Znf622 (Cytoplasmic 60S subunit biogenesis factor ZNF622), Mus musculus

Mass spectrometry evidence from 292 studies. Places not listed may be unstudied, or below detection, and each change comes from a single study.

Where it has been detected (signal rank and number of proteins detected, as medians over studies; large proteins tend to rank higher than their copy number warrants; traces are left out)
* lung adenocarcinoma cells [rank 700 of 5500 (1 study)]
* hematopoietic progenitor cells [rank 820 of 6600 (1 study)]
* spermatogonia [rank 1100 of 5900 (2 studies)]
* peritoneal exudate cells [rank 990 of 4700 (1 study)]
* spermatocytes [rank 1300 of 7000 (1 study)]
* B16 cells [rank 1200 of 5600 (1 study)]
* BMA3.1A7 cells [rank 1300 of 5500 (1 study)]
* peritoneal mast cells [rank 1300 of 4700 (1 study)]
* KPK cells [rank 1100 of 3700 (1 study)]
* ML-1 cells [rank 1600 of 7000 (1 study)]
* 8-cell embryo [rank 1200 of 3900 (2 studies, 780 to 1600)]
* hepatoma cells [rank 1800 of 8600 (1 study)]
* B cells [rank 1500 of 6000 (3 studies, 1300 to 3200)]
* Th17 cells [rank 1600 of 6000 (1 study)]
* MH22a cells [rank 1600 of 6300 (1 study)]
* Hepa 1-6 cells [rank 1800 of 7800 (1 study)]
* bone marrow inflammatory monocytes [rank 1700 of 6700 (1 study)]
* LLC cells [rank 1500 of 5500 (1 study)]
* gastruloids [rank 1500 of 5000 (1 study)]
* CGR8 cells [rank 1600 of 6000 (1 study)]
* embryonic stem cells [rank 1500 of 4900 (26 studies, middle half 1200 to 1900)]
* small cell lung cancer cells [rank 1600 of 5700 (1 study)]
* mammary tumor cells [rank 1100 of 2700 (1 study)]
* NSC-34 cells [rank 1800 of 6300 (1 study)]
* N9 microglia [rank 1800 of 6300 (1 study)]
* CD8+ T cells [rank 1800 of 6500 (14 studies, middle half 1500 to 2200)]
* Neuro-2a cells [rank 1900 of 6900 (3 studies, 1500 to 3000)]
* pluripotent stem cells [rank 2000 of 7000 (1 study)]
* embryo [rank 1800 of 5700 (1 study)]
* late 2-cell embryo [rank 1700 of 5200 (2 studies, 1500 to 2000)]
* naive CD8+ T cells [rank 1700 of 4700 (2 studies, 1400 to 1900)]
* Th2 cells [rank 2100 of 7200 (2 studies, 2000 to 2100)]
* NIH-3T3 cells [rank 1800 of 5300 (6 studies, 1500 to 2600)]
* BV-2 cells [rank 2000 of 6000 (5 studies, 1200 to 2300)]
* KP-1 cells [rank 1500 of 3600 (1 study)]
* pancreatic cancer organoids [rank 1800 of 5100 (1 study)]
* hepatocytes [rank 2200 of 7100 (2 studies, 1400 to 2900)]
* CLU177 cells [rank 1600 of 4100 (1 study)]
* activated B cells [rank 2300 of 7800 (2 studies, 2200 to 2300)]
* intestinal crypts [rank 1600 of 4100 (1 study)]
* IMG microglial cells [rank 2300 of 7700 (2 studies, 2200 to 2400)]
* CD4+ T cells [rank 2200 of 7100 (7 studies, 1600 to 3300)]
* blastocyst [rank 1800 of 4400 (3 studies, 910 to 2400)]
* neural stem cells [rank 2100 of 6000 (2 studies, 1500 to 2700)]
* activated CD4+ T cells [rank 1800 of 4600 (2 studies, 1800 to 1900)]
* preCFU-E bone marrow progenitors [rank 1800 of 4400 (1 study)]
* neuroblastoma tumor [rank 2500 of 8200 (2 studies, 1900 to 3000)]
* lymph node T cells [rank 2300 of 7000 (1 study)]
* muscle stem cells [rank 2300 of 6900 (1 study)]
* head [rank 2100 of 5800 (1 study)]
* J774A.1 cells [rank 2100 of 5900 (1 study)]
* RAW264.7 cells (Mus musculus with Streptococcus suis) [rank 1500 of 2800 (1 study)]
* Paneth cells (Mus musculus with Salmonella enterica) [rank 1900 of 4600 (1 study)]
* neocortex [rank 2000 of 5100 (1 study)]
* splenic red pulp macrophages [rank 2300 of 6400 (1 study)]
* pancreas [rank 2500 of 7400 (2 studies, 1000 to 3900)]
* MutuDC cells [rank 2300 of 6400 (1 study)]
* immortalized bone marrow-derived macrophages [rank 1900 of 4400 (5 studies, 1300 to 2900)]
* cytotoxic T cells [rank 2400 of 6600 (5 studies, 1900 to 2900)]
* muscle satellite cells [rank 1600 of 2700 (1 study)]
* Ba/F3 cells [rank 2200 of 5300 (2 studies, 2000 to 2400)]
* blood progenitor cells [rank 2700 of 8300 (1 study)]
* MPC3 cells [rank 1600 of 2500 (1 study)]
* C2C12 cells [rank 2400 of 6100 (2 studies, 2400 to 2500)]
* immortalized macrophages [rank 2200 of 4900 (1 study)]
* primary myoblasts [rank 2500 of 6000 (1 study)]
* B16-F10 cells [rank 2700 of 7400 (1 study)]
* Paneth cells [rank 2200 of 4600 (1 study)]
* retinal progenitor cells [rank 2200 of 4700 (1 study)]
* preMegE bone marrow progenitors [rank 2100 of 4200 (1 study)]
* LM3 cells [rank 2500 of 5800 (1 study)]
* embryonic fibroblasts [rank 2600 of 6400 (21 studies, middle half 2000 to 2900)]
* iKras PDAC cells [rank 2400 of 5100 (1 study)]
* cancer-associated fibroblasts [rank 2500 of 5500 (1 study)]
* mIMCD-3 cells [rank 2400 of 5100 (2 studies, 1800 to 2900)]
* RAW264.7 cells [rank 2400 of 5300 (3 studies, 2200 to 3300)]
* natural killer cells [rank 2300 of 4600 (2 studies, 2200 to 2400)]
* spleen B cells [rank 2700 of 5900 (2 studies, 2600 to 2700)]
* fibroblasts [rank 2400 of 4800 (1 study)]
* testis [rank 3000 of 7200 (5 studies, 2100 to 4800)]
* kidney medullary cells [rank 2300 of 4200 (1 study)]
* Pfa1 cells [rank 2300 of 4100 (1 study)]
* activated splenocytes [rank 2500 of 5000 (1 study)]
* AML12 cells [rank 2700 of 5600 (2 studies, 2100 to 3300)]
* T cells [rank 3000 of 6800 (2 studies, 2800 to 3200)]
* cortical astrocytes [rank 2900 of 6500 (1 study)]
* pericytes [rank 2600 of 5000 (1 study)]
* colon epithelial cells [rank 3100 of 6800 (3 studies, 2700 to 3600)]
* round spermatids [rank 2900 of 6100 (2 studies, 2600 to 3300)]
* skeletal muscle [rank 2900 of 6100 (2 studies, 2300 to 3600)]
* E0771 cells [rank 2900 of 6000 (1 study)]
* naive CD4+ T cells [rank 2600 of 4500 (1 study)]
* podocytes [rank 3300 of 7400 (1 study)]
* marginal zone B cells [rank 2700 of 4900 (1 study)]
* γδT17 cells [rank 3000 of 6100 (1 study)]
* splenic marginal zone B cells [rank 2700 of 4900 (1 study)]
* embryo head [rank 3300 of 7400 (1 study)]
* intestinal organoids [rank 2800 of 5300 (2 studies, 2600 to 3100)]
* retina [rank 3000 of 5800 (3 studies, 2700 to 3700)]
* NCU10K cells [rank 2400 of 3600 (1 study)]
* Hoxb8 progenitor cells [rank 2700 of 4800 (1 study)]
* mast cells [rank 3200 of 6600 (1 study)]
* intestine [rank 3200 of 6200 (2 studies, 3100 to 3200)]
* Hoxb8-derived macrophages [rank 3000 of 5100 (2 studies, 2600 to 3300)]
* spleen [rank 3700 of 7800 (8 studies, middle half 3100 to 4400)]
* cultured microglia [rank 3500 of 7000 (1 study)]
* ovary [rank 3700 of 7900 (1 study)]
* tenocytes [rank 3300 of 6200 (1 study)]
* peritoneal macrophages [rank 3600 of 6800 (1 study)]
* T-cell blasts [rank 2800 of 4100 (1 study)]
* cortical neurons [rank 3600 of 6900 (3 studies, 3300 to 4700)]
* bone marrow-derived macrophages [rank 3500 of 6300 (6 studies, 2900 to 4000)]
* stomach [rank 3900 of 7700 (1 study)]
* MEF cells [rank 3200 of 5100 (1 study)]
* lung fibroblasts [rank 3800 of 7100 (1 study)]
* small intestine [rank 3800 of 6900 (1 study)]
* spinal cord macrophages [rank 4300 of 8400 (1 study)]
* intestinal epithelial cells [rank 4000 of 7300 (1 study)]
* lung [rank 3800 of 6600 (3 studies, 3200 to 5600)]
* liver [rank 3700 of 6200 (27 studies, middle half 3200 to 4100)]
* pancreatic cancer cells [rank 4000 of 7100 (1 study)]
* glomerulus [rank 3700 of 6200 (2 studies, 3300 to 4200)]
* pancreatic islets [rank 4500 of 8400 (3 studies, 3800 to 5700)]
* spinal cord stem cell cultures [rank 4300 of 7700 (1 study)]
* gonadal white adipocytes [rank 4300 of 7600 (1 study)]
* cardiac outflow tract [rank 3900 of 6200 (1 study)]
* kidney [rank 4700 of 8700 (2 studies, 3500 to 5800)]
* spinal cord neural stem cells [rank 3700 of 5400 (1 study)]
* thymus [rank 4500 of 7900 (2 studies, 4200 to 4800)]
* preosteoclasts [rank 3800 of 5600 (1 study)]
* AML cells [rank 3900 of 5600 (1 study)]
* blood myeloid cells [rank 4100 of 6000 (1 study)]
* mini-oocytes [rank 4100 of 6000 (1 study)]
* colon [rank 5000 of 8800 (3 studies, 4600 to 5100)]
* brown adipose tissue [rank 4800 of 7900 (1 study)]
* visceral adipose tissue [rank 5000 of 8700 (1 study)]
* microglia [rank 4700 of 7400 (3 studies, 1700 to 6200)]
* subcutaneous adipose tissue [rank 5200 of 8700 (1 study)]
* glomeruli [rank 5500 of 9700 (1 study)]
* MIN6 cells [rank 5300 of 8300 (1 study)]
* dorsal root ganglion [rank 5500 of 8800 (2 studies, 5400 to 5700)]
* striatum [rank 5500 of 8800 (1 study)]
* brain [rank 6000 of 10000 (2 studies, 5500 to 6400)]
* thalamus [rank 6000 of 8800 (1 study)]
* primary neurons [rank 6300 of 9200 (1 study)]

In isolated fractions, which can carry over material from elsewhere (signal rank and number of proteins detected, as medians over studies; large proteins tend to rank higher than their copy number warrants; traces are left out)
* MC38 cells, culture medium [rank 67 of 1800 (1 study)]
* neocortex, 80S ribosomes [rank 240 of 2200 (1 study)]
* testis, 80S ribosomes [rank 220 of 1400 (1 study)]
* embryonic stem cells, ribosome-associated proteins [rank 180 of 730 (1 study)]
* embryonic stem cells, ribosome pellet [rank 210 of 730 (1 study)]
* macrophages, ribosomes [rank 310 of 1400 (1 study)]
* iKras PDAC cells, RNA-bound proteins (OOPS interface) [rank 470 of 2200 (1 study)]
* embryonic stem cells, nucleus [rank 1200 of 6700 (1 study)]
* bone marrow, cytoplasm [rank 2000 of 8000 (1 study)]

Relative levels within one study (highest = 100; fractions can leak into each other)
* 8-cell embryo 100, morula 95, blastocyst 84, 4-cell embryo 84, down to late 2-cell embryo 40
* BV-2 cells 100, cultured microglia 33, microglia 10
* liver 100, kidney 67, brain 54
* fractions of neural stem cells: whole 100, cytosol 97, nucleus 37

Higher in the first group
* LPS + IL-4 stimulation vs naive, in primary B cells from mouse lymph nodes, activated in culture: 2.6× (n=3)
* activated vs naive, in primary B cells from mouse lymph nodes: 2× (n=3)
* LPS and IL-4 (24 h) vs naive, in CD19+ B cells sorted from lymph nodes of adult C57BL/6 mice: 2.2× (n=3)
* anti-IgM (40 h) vs naive, in B cells purified from lymph nodes of adult C57BL/6 mice: 1.7× (n=3)
* anti-IgM + anti-CD40 (40 h) vs naive, in B cells purified from lymph nodes of adult C57BL/6 mice: 1.7× (n=3)
* blastocyst vs full-grown oocyte, in blastocysts from C57BL/6J female x PWK/PhJ male mice, cultured in vitro from 8-cell embryos vs full-grown oocytes of C57BL/6J female mice: quantified only in Blastocyst (n=2)
* leukemia with heterozygous mutant IL7R vs control pro/pre-B cells, in sorted CD45-intermediate B220-intermediate IgM-negative pro- and pre-B cell precursors from bone marrow of mice: 1.9× (n=3)
* NAE1 knockout vs wild type, in activated CD8+ T cells from mice: 1.8× (n=4)
* C. rodentium-attached vs non-attached cells, wild-type infection at 6 dpi, in EpCAM+ colonic epithelial cells sorted from distal colon of C57BL/6 mice: 1.4× (n=3)
* C. rodentium-attached vs non-attached cells, CRM12 infection at 6 dpi, in EpCAM+ colonic epithelial cells sorted from distal colon of C57BL/6 mice: 1.4× (n=3)
* ZNG1 mutant vs wild type, both with Beng50, in cultured mouse cells with mutant ZNG1 vs cultured mouse cells with wild-type ZNG1: 1.8× (n=4)
* oxaliplatin (50 uM, 48 h) vs vehicle, in cultured dorsal root ganglion explants of adult wild-type mice: 1.5× (n=4)
* day 3 vs day 0 of reprogramming, wild-type, in mouse embryonic fibroblasts and early iPSC colonies during reprogramming with Yamanaka factors: 1.6× (n=3)
* day 3 vs day 0 of reprogramming, CYLD-deficient, in mouse embryonic fibroblasts and early iPSC colonies during reprogramming with Yamanaka factors: 1.5× (n=3)
* RAPIDASH eluate vs sucrose cushion pellet, in ribosome-associated proteins enriched by RAPIDASH from mouse E14 embryonic stem cells vs ribosome-containing sucrose cushion pellet from mouse E14 embryonic stem cells: 1.3× (n=3)
* Elp3 knockout vs control, both DMSO, in mouse EPP2 pancreatic cancer cells with doxycycline-induced Cas9: 1.5× (n=5)
* Ctu1 knockout vs control, both with 50 nM rapamycin, in mouse EPP2 pancreatic cancer cells with doxycycline-induced Cas9: 1.8× (n=5)
* Elp3 knockout vs control, both with 50 nM rapamycin, in mouse EPP2 pancreatic cancer cells with doxycycline-induced Cas9: 2× (n=5)
* Rbm20 P635L knock-in vs wild type, in NP-40 soluble fraction of left ventricles of 14-17 week old mice: 1.3× (n=6)
* 6-AN/Cys@ZIF-8 (24 h) vs untreated, in mouse Hepa1-6 hepatoma cells: 1.5× (n=4)
* hypoxia (10% O2) 24 h vs normoxia, in mouse HL-1 cardiomyocyte cells: 1.7× (n=3)
* hypoxia (10% O2) 48 h vs normoxia, in mouse HL-1 cardiomyocyte cells: 1.6× (n=3)
* ischemia-reperfusion injury vs sham, both on control diet, in kidney of male mice: 1.6× (n=3)
* late 2-cell embryo vs late 1-cell embryo, in mouse oocytes and preimplantation embryos: quantified only in late 2-cell (n=3)
* liver-specific Lonp1 knockout vs wild type, in liver of mice: 2.1× (n=3)
* low arginine vs normal arginine medium, both with DMSO, in mouse MBEC4 brain microvascular endothelial cells: 1.6× (n=3)
* low arginine vs normal arginine medium, both with GCN2iB, in mouse MBEC4 brain microvascular endothelial cells: 1.5× (n=3)
* osmotic stress (sucrose 450 mosm/L, 24 h) vs control medium, both mock transfected, in mouse embryonic fibroblast (MEF) cells: 2.4× (n=5)
* osmotic stress (sucrose 450 mosm/L, 24 h) vs control medium, both Bpgm knockdown, in mouse embryonic fibroblast (MEF) cells: 3.1× (n=5)
* 24 h activation with anti-CD3/CD28 vs resting, young mice, in naive CD4+ T cells purified from spleens of mice: 4.4× (n=3)
* valinomycin vs vehicle, in mouse NIH-3T3 fibroblasts: 1.7× (n=3)
* siRNA knockdown vs negative control siRNA, in cultured NG2-positive pericytes from mouse skin: 1.5× (n=3)
* Psmb7 knockout vs ROSA control knockout, untreated, in RAW264.7-Dox-Cas9 mouse macrophage cells with Cas9 induced by doxycycline: 1.5× (n=3)
* Pkp2 conditional knockout vs control, in right ventricle of mice: 1.4× (n=5)
* young plasma sEV injection vs PBS injection, in testis of 21-month-old male C57BL/6J mice: 1.7× (n=4)

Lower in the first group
* CYLD-deficient vs wild-type, day 3 of reprogramming, in mouse embryonic fibroblasts and early iPSC colonies during reprogramming with Yamanaka factors: 1.6× (n=3)
* CYLD-deficient vs wild-type, day 4 of reprogramming, in mouse embryonic fibroblasts and early iPSC colonies during reprogramming with Yamanaka factors: 1.7× (n=3)
* mTOR inhibitor (48 h) vs untreated, in mouse E14 embryonic stem cells: 1.5× (n=3)
* 4 weeks vs 1 week of age, in kidney of C57BL/6J mice: 1.5× (n=10)
* tirapazamine-resistant subline (kept in 5 µM tirapazamine) vs parental line, in mouse MH22a hepatoma cells: 1.7× (n=3)
* valinomycin with oleic acid vs valinomycin alone, in mouse NIH-3T3 fibroblasts: 2.1× (n=3)
* postnatal day 5 vs day 2, in oocytes isolated from mouse ovaries: 2.8× (n=6)
* ERK inhibitor (24 h) vs DMSO, in primary myoblasts isolated from mouse gastrocnemius muscle and expanded in culture: 2.9× (n=3)
* early pachytene vs zygotene spermatocytes, in sorted male germ cells from mouse testis: 1.5× (n=3)

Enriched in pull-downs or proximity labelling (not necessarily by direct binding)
* HA ribosome pull-down vs control without HA, sham surgery, in TRAP eluates from hearts of RiboTag mice: 91× (n=4)
* HA ribosome pull-down vs control without HA, after transverse aortic constriction, in TRAP eluates from hearts of RiboTag mice: 200× (n=4)
* HOXA5 pull-down vs IgG control, in chromatin immunoprecipitates from formaldehyde-crosslinked lung of C57BL/6N mice: quantified only in HOXA5 (n=4)
* anti-ARGLU1 pull-down vs IgG, both vehicle-treated, in RIME antibody pull-downs from mouse Neuro-2a cells: quantified only in ARGLU1 vehicle (n=2)

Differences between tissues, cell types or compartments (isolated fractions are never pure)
* liver vs brain, in Mus musculus: 1.8× higher (n=2)
* nucleus vs whole cell input, in mouse neural stem cells: 2.7× lower (n=4)
* nucleus vs cytosol, in mouse neural stem cells: 2.6× lower (n=4)
* pDC vs cDC2, in Mus musculus: 2.2× lower (n=4)

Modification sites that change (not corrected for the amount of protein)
* S145 phosphorylation (Q91VY9): JAK2 V617F vs wild-type JAK2, both untreated, in mouse Ba/F3 pro-B cells expressing JAK2: quantified only in V617F untreated (n=4)
* S145 phosphorylation (Q91VY9): 24 h of epiblast-like cell induction vs untreated, in mouse embryonic stem cells (E14TG2a) differentiated towards epiblast-like cells: 26× higher (n=4)
* S145 phosphorylation (Q91VY9): TrkC D240A;D242A knock-in vs wild type, in hippocampus of 4-week-old mice: 1.4× lower (n=4)
* S368 phosphorylation (Q91VY9): dexamethasone vs untreated, both unstimulated, in mouse 3T3-L1 adipocytes differentiated in culture: 2.1× lower (n=4)
* S368 phosphorylation (Q91VY9): HBSS starvation (1 h) vs fed DMEM, in ULK1-re-expressing cells, in ULK1/ULK2 double knockout mouse embryonic fibroblasts: 2.1× higher (n=5)